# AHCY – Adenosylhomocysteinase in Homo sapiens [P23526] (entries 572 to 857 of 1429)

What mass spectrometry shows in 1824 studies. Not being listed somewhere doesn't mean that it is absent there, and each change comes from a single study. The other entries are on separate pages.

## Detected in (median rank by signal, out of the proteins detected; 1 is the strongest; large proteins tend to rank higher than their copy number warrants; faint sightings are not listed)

* Huh7 cells (Homo sapiens with Poliovirus) [#230 of 1800 (1 study)]
* synovial membrane [#450 of 7000 (1 study)]
* kidney organoids [#330 of 3800 (2 studies, 300 to 360)]
* frontal lobe [#290 of 3000 (1 study)]
* iPSC-derived astrocytes [#440 of 6800 (4 studies, 160 to 950)]
* iPSC-derived macrophages [#360 of 4500 (4 studies, 320 to 620)]
* ARPE-19 cells [#440 of 6600 (2 studies, 340 to 540)]
* CHP-212 cells [#240 of 1900 (1 study)]
* liver microtissues [#200 of 1300 (1 study)]
* HepaRG cells [#260 of 2200 (3 studies, 220 to 390)]
* olfactory mucosa [#320 of 3300 (1 study)]
* NUGC cells [#260 of 2200 (1 study)]
* lung microvascular endothelial cells [#370 of 4600 (1 study)]
* monocyte-derived macrophages [#320 of 3400 (11 studies, middle half 250 to 550)]
* HSB-2 cells [#320 of 3300 (1 study)]
* thymus [#310 of 3100 (1 study)]
* LM3 cells [#400 of 5300 (1 study)]
* dermal lymphatic endothelial cells [#380 of 4600 (1 study)]
* gingival crevicular fluid (Homo sapiens with microbial community) [#280 of 2500 (1 study)]
* cerebral thrombus [#130 of 530 (1 study)]
* SK-MEL-239 cells [#380 of 4700 (1 study)]
* air-liquid interface bronchial epithelial cultures (Homo sapiens with Rhinovirus C) [#240 of 1900 (1 study)]
* fibroblasts (Homo sapiens with Human betaherpesvirus 5) [#460 of 6900 (1 study)]
* placenta [#220 of 1600 (3 studies, 120 to 540)]
* gingival fibroblasts (Homo sapiens with Human alphaherpesvirus 1) [#410 of 5200 (1 study)]
* blood neutrophils [#330 of 3500 (10 studies, middle half 300 to 390)]
* MRC-5 cells (Homo sapiens with Simian adenovirus Y25 with Severe acute respiratory syndrome coronavirus 2) [#440 of 5900 (1 study)]
* induced regulatory T cells [#340 of 3500 (1 study)]
* peripheral blood mononuclear cells [#440 of 5900 (5 studies, 77 to 740)]
* cultured adipocytes [#440 of 6000 (1 study)]
* lymphoblastoid cells [#340 of 3600 (2 studies, 210 to 470)]
* H226 cells [#320 of 3100 (1 study)]
* teratoma [#340 of 3400 (1 study)]
* oral squamous cell carcinoma [#390 of 4600 (1 study)]
* skin fibroblasts [#360 of 3900 (10 studies, middle half 320 to 460)]
* alveoli [#220 of 1400 (1 study)]
* memory T cells [#430 of 5500 (1 study)]
* RPE1 cells [#320 of 3000 (5 studies, 160 to 410)]
* HK-2 cells (Homo sapiens with Severe acute respiratory syndrome coronavirus 2) [#380 of 4300 (1 study)]
* H4 cells [#420 of 5100 (1 study)]
* endometrial organoids [#190 of 1100 (1 study)]
* valve interstitial cells [#510 of 7600 (1 study)]
* esophagus [#310 of 2800 (6 studies, 200 to 680)]
* BT-474 cells [#450 of 5800 (4 studies, 270 to 700)]
* adipose tissue mast cells [#320 of 3000 (1 study)]
* olfactory bulb [#330 of 3000 (2 studies, 310 to 350)]
* T cells [#370 of 3700 (7 studies, 160 to 510)]
* rectal cancer [#380 of 4000 (1 study)]
* skull bone marrow [#400 of 4300 (1 study)]
* pericytes (Homo sapiens with Human immunodeficiency virus 1 with Severe acute respiratory syndrome coronavirus 2) [#490 of 6500 (1 study)]
* intrahepatic cholangiocarcinoma cell lines [#310 of 2700 (1 study)]
* Purkinje cells [#350 of 3400 (1 study)]
* diffuse intrinsic pontine glioma cells [#310 of 2600 (1 study)]
* Patu-T cells [#320 of 2800 (1 study)]
* retina [#390 of 4100 (2 studies, 230 to 550)]
* SK-N-SH cells (Homo sapiens with Severe acute respiratory syndrome coronavirus 2) [#410 of 4600 (1 study)]
* 3D bone model [#350 of 3300 (1 study)]
* cardiac microtissue [#350 of 3300 (1 study)]
* D283 Med cells [#600 of 9600 (1 study)]
* coronary artery endothelial cells [#390 of 3900 (4 studies, 260 to 460)]
* SK-N-SH cells (Homo sapiens with Japanese encephalitis virus) [#350 of 3200 (1 study)]
* differentiated SH-SY5Y cells [#220 of 1300 (1 study)]
* prostate [#310 of 2500 (5 studies, 140 to 450)]
* pelvis bone marrow [#460 of 5500 (1 study)]
* trophectoderm stem cells [#340 of 3000 (1 study)]
* iPSC-derived cardioids [#420 of 4600 (1 study)]
* THP-1 cells (Homo sapiens with Mycobacterium marinum) [#340 of 3100 (1 study)]
* DAOY cells [#480 of 5900 (2 studies, 460 to 500)]
* temporal lobe [#380 of 3800 (1 study)]
* bone marrow mesenchymal stem cells [#400 of 4000 (3 studies, 250 to 580)]
* lung airway cells [#240 of 1500 (1 study)]
* epidermal keratinocytes [#340 of 2900 (3 studies, 320 to 490)]
* monocyte-derived mature dendritic cells (Homo sapiens with Human alphaherpesvirus 1) [#390 of 3900 (1 study)]
* colon mucosa [#390 of 3700 (4 studies, 280 to 480)]
* AML blasts [#480 of 5800 (2 studies, 400 to 560)]
* CD3+ T cells [#350 of 3100 (1 study)]
* peripheral blood leukemia cells [#480 of 5600 (3 studies, 470 to 670)]
* blood [#200 of 950 (3 studies, 140 to 200)]
* meibomian gland carcinoma cells [#390 of 3800 (1 study)]
* mitral valve [#350 of 3000 (1 study)]
* CD34+ bone marrow cells [#410 of 4100 (1 study)]
* monocyte-derived mature dendritic cells (Homo sapiens with Human alphaherpesvirus 2) [#400 of 3900 (1 study)]
* osteoblasts [#540 of 7100 (1 study)]
* SW1710 cells [#320 of 2500 (1 study)]
* sperm [#330 of 2600 (9 studies, middle half 210 to 630)]
* adrenal gland [#510 of 6300 (3 studies, 130 to 780)]
* dental pulp stem cells [#430 of 4400 (1 study)]
* maternal-fetal contact region [#220 of 1200 (1 study)]
* HMEC-1 cells [#370 of 3300 (1 study)]
* thrombus [#270 of 1800 (2 studies, 140 to 400)]
* medulla oblongata [#350 of 2900 (1 study)]
* thyroid [#290 of 1900 (3 studies, 260 to 310)]
* pericytes (Homo sapiens with Severe acute respiratory syndrome coronavirus 2) [#530 of 6500 (1 study)]
* SK-N-SH cells (Homo sapiens with West Nile virus) [#370 of 3200 (1 study)]
* mature monocyte-derived dendritic cells [#410 of 3800 (1 study)]
* mature monocyte-derived dendritic cells (Homo sapiens with human herpesvirus 1) [#410 of 3800 (1 study)]
* jejunal mucosa [#530 of 6400 (1 study)]
* monocyte-derived mature dendritic cells [#420 of 3900 (1 study)]
* fibroblasts [#500 of 5700 (6 studies, 220 to 860)]
* fibroblastic foci [#300 of 2000 (2 studies, 280 to 320)]
* cortical neurons [#310 of 2200 (1 study)]
* Hs 578T cells [#500 of 5600 (2 studies, 450 to 560)]
* stratum corneum [#400 of 3500 (1 study)]
* pancreatic stellate cells [#350 of 2600 (2 studies, 100 to 600)]
* HCA2 fibroblasts [#300 of 2000 (1 study)]
* skin mast cells [#370 of 2900 (1 study)]
* myoblasts [#350 of 2700 (2 studies, 240 to 470)]
* articular cartilage [#430 of 3800 (2 studies, 310 to 540)]
* 1411H cells [#310 of 2100 (1 study)]
* nasal secretions [#260 of 1400 (1 study)]
* brain [#460 of 4500 (4 studies, 130 to 740)]
* cardiac fibroblasts [#390 of 3200 (2 studies, 330 to 450)]
* induced hepatocytes [#530 of 5900 (1 study)]
* umbilical cord blood [#320 of 2200 (1 study)]
* frontal cortex [#410 of 3500 (6 studies, 320 to 940)]
* WM-266-4 cells [#350 of 2500 (1 study)]
* endothelial colony forming cells [#640 of 8300 (1 study)]
* right atrium [#510 of 5200 (2 studies, 490 to 520)]
* mature monocyte-derived dendritic cells (Homo sapiens with human herpesvirus 2) [#440 of 3800 (1 study)]
* SNU-475 cells [#220 of 1000 (1 study)]
* meninges [#370 of 2800 (2 studies, 240 to 510)]
* monocytes (Homo sapiens with Zika virus) [#380 of 2800 (1 study)]
* lung tumor [#490 of 4700 (5 studies, 260 to 990)]
* left atrium [#520 of 5300 (1 study)]
* OVCAR-3 cells [#610 of 7300 (3 studies, 120 to 910)]
* conventional CD4+ T cells [#390 of 3000 (1 study)]
* MDA-MB-435 cells [#320 of 2000 (1 study)]
* SK-N-SH cells [#410 of 3300 (1 study)]
* metastatic pancreatic ductal adenocarcinoma tumor [#600 of 7000 (1 study)]
* hippocampus [#460 of 4100 (4 studies, 420 to 980)]
* occipital cortex [#450 of 3800 (1 study)]
* SU.86.86 cells [#640 of 7900 (1 study)]
* pleura [#540 of 5500 (1 study)]
* ocular surface [#290 of 1600 (1 study)]
* CD8+ CAR-T cells [#590 of 6400 (1 study)]
* lymph node perfusate [#280 of 1500 (1 study)]
* breast [#380 of 2600 (5 studies, 240 to 630)]
* H1944 cells [#380 of 2700 (1 study)]
* cartilage [#180 of 620 (1 study)]
* MSTO-211H spheroids [#140 of 360 (1 study)]
* mesenchymal stem cells [#510 of 4800 (4 studies, 320 to 1600)]
* cerebral cortex [#500 of 4600 (6 studies, 370 to 1500)]
* BeWo b30 cells [#470 of 4000 (1 study)]
* pancreatic tumor stroma [#330 of 1900 (1 study)]
* carotid atherosclerotic plaque [#420 of 3000 (2 studies, 320 to 510)]
* AC16 cells (Homo sapiens with Severe acute respiratory syndrome coronavirus 2) [#500 of 4400 (1 study)]
* inner limiting membrane [#200 of 670 (1 study)]
* regulatory T cells [#420 of 3100 (1 study)]
* PANC-1 and stellate cell co-culture [#360 of 2200 (1 study)]
* ileum [#450 of 3500 (1 study)]
* ovary [#460 of 3600 (2 studies, 370 to 540)]
* glomeruli [#240 of 1000 (4 studies, 64 to 760)]
* tonsil [#460 of 3600 (2 studies, 350 to 560)]
* jejunal enterocytes [#600 of 6200 (1 study)]
* embryo [#260 of 1200 (1 study)]
* CuFi-5 cells [#470 of 3700 (1 study)]
* monocyte-derived dendritic cells [#360 of 2100 (1 study)]
* glioblastoma tumor [#430 of 3100 (1 study)]
* soleus muscle [#530 of 4700 (2 studies, 360 to 700)]
* paraganglioma [#460 of 3500 (1 study)]
* JJN-3 cells [#720 of 8400 (1 study)]
* lymph node [#350 of 2000 (1 study)]
* Huh7 cells (Homo sapiens with Dengue virus) [#340 of 1800 (1 study)]
* intermediate monocytes [#510 of 4100 (1 study)]
* acute myeloid leukemia cells [#520 of 4300 (1 study)]
* intestinal organoid monolayers (Homo sapiens with microbial community) [#640 of 6300 (1 study)]
* skeletal muscle organoids [#240 of 920 (1 study)]
* tumor-associated macrophages [#550 of 4700 (2 studies, 58 to 1000)]
* urinary bladder [#440 of 3100 (2 studies, 330 to 560)]
* pancreatic stroma [#360 of 2000 (1 study)]
* Tig120 fibroblasts [#470 of 3500 (1 study)]
* TIG-3 cells [#660 of 6700 (1 study)]
* colon submucosa/wall [#440 of 3000 (1 study)]
* meningioma [#270 of 1100 (3 studies, 180 to 280)]
* umbilical vein endothelial cells [#530 of 4100 (6 studies, 160 to 630)]
* organotypic epidermis [#670 of 6700 (1 study)]
* bone marrow [#510 of 3800 (2 studies, 390 to 630)]
* semen [#290 of 1300 (2 studies, 240 to 340)]
* fibroblasts (Homo sapiens with Murine respirovirus) [#700 of 7300 (1 study)]
* internal thoracic artery endothelial cells [#450 of 3000 (1 study)]
* premotor cortex [#500 of 3700 (1 study)]
* epiretinal membrane [#280 of 1200 (1 study)]
* hepatocyte spheroids [#470 of 3200 (3 studies, 260 to 490)]
* EBC-1 cells [#590 of 5000 (2 studies, 570 to 610)]
* myoblasts (Homo sapiens with Zika virus) [#490 of 3300 (1 study)]
* chorionic villi [#240 of 770 (1 study)]
* granulosa cells [#540 of 4000 (4 studies, 270 to 660)]
* monocytes [#460 of 2900 (4 studies, 360 to 890)]
* skin [#420 of 2400 (12 studies, middle half 330 to 460)]
* bone marrow mesenchymal stromal cells [#600 of 4800 (2 studies, 570 to 620)]
* substantia nigra [#490 of 3200 (4 studies, 470 to 590)]
* hTERT-BJ-5ta fibroblasts [#420 of 2300 (1 study)]
* cytotrophoblast progenitor cells [#470 of 2900 (1 study)]
* iPSC-derived endothelial cells [#720 of 6700 (1 study)]
* RH36 cells [#570 of 4300 (1 study)]
* drain fluid [#340 of 1500 (1 study)]
* nasal mucosa [#440 of 2400 (2 studies, 290 to 580)]
* seminal vesicle [#380 of 1800 (1 study)]
* mature scar [#340 of 1400 (1 study)]
* dorsolateral prefrontal cortex [#480 of 2800 (1 study)]
* tear fluid and conjunctival cells [#300 of 1100 (1 study)]
* white matter [#460 of 2600 (5 studies, 400 to 730)]
* bone marrow reticulocytes [#370 of 1700 (1 study)]
* sonicate fluid [#390 of 1900 (2 studies, 220 to 560)]
* high-grade glioma [#530 of 3500 (2 studies, 500 to 560)]
* parietal cortex [#550 of 3700 (1 study)]
* intracellular in epithelial cells (Pseudomonas aeruginosa with Homo sapiens) [#590 of 4200 (1 study)]
* CD8+ T cells [#440 of 2400 (4 studies, 370 to 480)]
* MDA-MB-436 cells [#370 of 1600 (1 study)]
* subcutaneous adipose tissue [#510 of 3100 (4 studies, 300 to 1400)]
* aortic valve [#570 of 3800 (1 study)]
* SCaBER cells [#680 of 5400 (1 study)]
* circulating osteoprogenitor cells [#490 of 2900 (1 study)]
* astrocytes (Homo sapiens with Severe acute respiratory syndrome coronavirus 2) [#690 of 5600 (1 study)]
* foreskin fibroblasts [#510 of 3000 (3 studies, 330 to 780)]
* skin-derived mast cells [#590 of 4100 (1 study)]
* lung alveoli [#380 of 1700 (1 study)]
* prostate cancer cells [#630 of 4500 (4 studies, 280 to 820)]
* sweat [#280 of 920 (2 studies, 260 to 310)]
* peripheral blood AML blasts [#700 of 5500 (1 study)]
* gingival epithelial cells [#320 of 1100 (1 study)]
* visceral adipose tissue [#450 of 2300 (3 studies, 260 to 520)]
* iris [#500 of 2800 (1 study)]
* trigeminal ganglion [#460 of 2300 (1 study)]
* mural thrombus [#400 of 1700 (1 study)]
* endometrial stromal cells [#340 of 1300 (1 study)]
* macrophages [#580 of 3600 (2 studies, 380 to 780)]
* vertebra bone marrow [#720 of 5400 (1 study)]
* endothelial cells [#500 of 2700 (2 studies)]
* hepatic stellate cells [#780 of 6400 (1 study)]
* thoracic aorta [#800 of 6800 (1 study)]
* MCF7-TR cells [#350 of 1300 (1 study)]
* left ventricle [#690 of 5000 (5 studies, 480 to 730)]
* saliva (microbial community with Homo sapiens) [#330 of 1100 (1 study)]
* melanoma tumor [#510 of 2700 (1 study)]
* sural nerve [#300 of 920 (1 study)]
* CD8+ T cell clones [#530 of 2800 (1 study)]
* HFF-1 cells (Homo sapiens with Monkeypox virus) [#550 of 3000 (1 study)]
* cerebral arteries [#200 of 430 (1 study)]
* dermis [#500 of 2500 (2 studies, 400 to 590)]
* platelets [#560 of 3100 (7 studies, 450 to 920)]
* brown adipocytes [#550 of 3100 (1 study)]
* WM989-A6-G3 cells [#170 of 280 (1 study)]
* spleen [#570 of 3200 (1 study)]
* PEO1 cells [#800 of 6300 (1 study)]
* entorhinal cortex [#700 of 4800 (1 study)]
* heart [#530 of 2800 (5 studies, 130 to 860)]
* lung [#560 of 3100 (11 studies, middle half 380 to 720)]
* vagina (microbial community with Homo sapiens) [#230 of 520 (1 study)]
* vertebral bone marrow [#280 of 760 (1 study)]
* cerebellum [#620 of 3700 (5 studies, 500 to 920)]
* adrenal medulla [#500 of 2400 (1 study)]
* dermal interstitial fluid [#370 of 1300 (1 study)]
* iPSC-derived skeletal muscle cells [#350 of 1200 (1 study)]
* glioblastoma stem cells [#560 of 2900 (2 studies, 150 to 960)]
* HLE-B3 cells [#700 of 4600 (1 study)]
* skeletal muscle [#480 of 2100 (17 studies, middle half 420 to 500)]
* carotid artery [#480 of 2200 (1 study)]
* MRC-5 cells [#620 of 3500 (3 studies, 430 to 650)]
* breast lobules [#310 of 900 (1 study)]
* astrocytes (Homo sapiens with Human immunodeficiency virus 1 with Severe acute respiratory syndrome coronavirus 2) [#780 of 5600 (1 study)]
* urine [#440 of 1700 (8 studies, middle half 400 to 580)]
* bone marrow mesenchymal progenitor cells [#610 of 3500 (1 study)]
* HK-2 cells [#720 of 4600 (2 studies, 170 to 1300)]
* temporal artery [#680 of 4200 (1 study)]
* B cells [#570 of 2900 (3 studies, 410 to 1000)]
* adipocytes [#660 of 3700 (2 studies, 570 to 740)]
* right ventricle myocardium [#550 of 2600 (1 study)]
* craniopharyngioma [#650 of 3600 (1 study)]
* glomerulus [#440 of 1600 (6 studies, 200 to 610)]
* CD4+ CAR-T cells [#770 of 5100 (1 study)]
* anus [#550 of 2600 (1 study)]
* bronchoalveolar lavage fluid [#470 of 1800 (5 studies, 300 to 650)]
* myocardium [#580 of 2800 (1 study)]
* skeletal muscle myotubes [#650 of 3400 (2 studies, 610 to 690)]
* T-ALL cells [#770 of 4800 (2 studies, 240 to 1300)]
* intracranial artery [#230 of 420 (1 study)]
* left ventricle myocardium [#590 of 2700 (2 studies, 460 to 720)]
* dentate gyrus [#790 of 4900 (1 study)]
* duodenum [#410 of 1300 (2 studies, 280 to 550)]
* KGN cells [#720 of 4100 (3 studies, 410 to 800)]
* OV231 cells [#970 of 7200 (1 study)]
* HSC-6 cells [#660 of 3200 (1 study)]
* distal colon [#470 of 1600 (1 study)]
* surgical drain fluid [#490 of 1700 (1 study)]
* small intestine epithelium [#350 of 890 (1 study)]